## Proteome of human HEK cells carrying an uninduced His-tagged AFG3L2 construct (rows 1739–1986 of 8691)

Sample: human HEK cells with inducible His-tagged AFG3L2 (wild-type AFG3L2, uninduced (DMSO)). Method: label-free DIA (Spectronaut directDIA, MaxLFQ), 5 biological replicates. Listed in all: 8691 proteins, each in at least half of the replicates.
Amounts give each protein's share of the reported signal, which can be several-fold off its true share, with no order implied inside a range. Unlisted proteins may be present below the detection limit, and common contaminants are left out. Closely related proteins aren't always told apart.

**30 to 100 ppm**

• AAMP
• ABCB10
• ABHD14B
• ABI1
• ACTR1A
• AFDN
• AHCTF1
• AK4
• ALDH4A1
• ANAPC1
• ANKLE2
• AP3B1
• ARHGAP17
• ATP5MK
• ATP6V1H
• AUP1
• AURKB
• BAIAP2
• BAK1
• BCS1L
• BUB1B
• BZW2
• CAMK2B
• CDC40
• CDC45
• CDKAL1
• CHID1
• CIAO1
• CLASP1
• CLASP2
• CNOT10
• CNOT3
• COG4
• COPS3
• COPS5
• COPS7A
• COPS7B
• CORO1B
• CPT2
• CSNK2B
• CTDSPL2
• CTNNB1
• CUL4A
• CWC22
• CYB5R1
• DAG1
• DCAF7
• DDX55
• DHX29
• DICER1
• DLG1
• DNAJC10
• DPF2
• DPYSL4
• DRG2
• EDC3
• EHD1
• EIF6
• ELAVL2
• ELMOD2
• ELOB
• ELP3
• ENOPH1
• ERCC6L
• EXOC7
• FAM169A
• FAM98A
• FHOD1
• FLII
• FLYWCH2
• FMC1
• G3BP2
• GALNT4
• GALNT7
• GBA1
• GBF1
• GGH
• GLDC
• GNAI2
• GOLIM4
• GTF3C5
• HAT1
• HBS1L
• HK2
• HOOK1
• HOXA10
• HPF1
• IRGQ
• ITPK1
• KAT7
• KIF13B
• KIF23
• KLC4
• KNOP1
• LIPA
• LNPEP
• LSS
• MAPRE2
• MARK3
• MEAF6
• MFF
• MICALL1
• MLEC
• MPP1
• MRM3
• MRPL1
• MRPL10
• MRPL28
• MRPL37
• MRPL38
• MRPS15
• MRPS6
• MRPS9
• MT-CO2
• MTCH2
• MTPAP
• MYO1D
• NCSTN
• NDUFA5
• NDUFV2
• NIPBL
• NME4
• NOC4L
• NOP16
• NPC1
• NPLOC4
• NUDT16L1
• NUDT3
• NVL
• ORC4
• OSBP
• PALLD
• PDCD6
• PDE12
• PDHX
• PDXDC1
• PFDN1
• PIP4K2A
• PITHD1
• PLCG1
• PLIN3
• PLOD2
• PLRG1
• PLS1
• PM20D2
• PMM2
• POLR1E
• PPA2
• PPAN
• PPID
• PPIL3
• PPME1
• PPP4C
• PPP6R3
• PPWD1
• PRAF2
• PREB
• PREP
• PRKAR2A
• PRUNE1
• PTPN2
• PUM3
• PUS7
• QTRT1
• RAB22A
• RAB3GAP1
• RAB3GAP2
• RAB5B
• RABGGTB
• RAD23A
• RAF1
• RAI14
• RANBP9
• RBBP5
• RBM27
• RBM5
• RDH11
• REXO4
• RIOK1
• RIOX1
• RNASEH2A
• RNASEH2B
• RO60
• ROCK1
• RPF2
• RPTOR
• SACM1L
• SAP18
• SAR1B
• SARM1
• SATB1
• SBNO1
• SEC23B
• SERPINB6
• SETD3
• SF3B6
• SFSWAP
• SGPL1
• SLC19A1
• SLC25A10
• SLC27A2
• SLFN11
• SMARCA1
• SMARCB1
• SMARCD2
• SNAP29
• SNF8
• SNRNP27
• SNW1
• SPEN
• SRSF11
• STEEP1
• STK24
• STRBP
• SUCLG2
• SUZ12
• SYAP1
• SYMPK
• TAB1
• TBCE
• TBL1XR1
• TBL2
• TELO2
• TEX10
• TFIP11
• TMED4
• TMEM65
• TMX4
• TRAPPC3
• TXN
• UBE3C
• UBXN7
• UNG
• UQCC1
• USP24
• USP39
• VPS45
• WASF2
• WASHC2A
• WDR26
• WRNIP1
• YIPF6
• YRDC
• YWHAH
• ZCCHC8
• ZFYVE16
• ZNF512
• ZNF638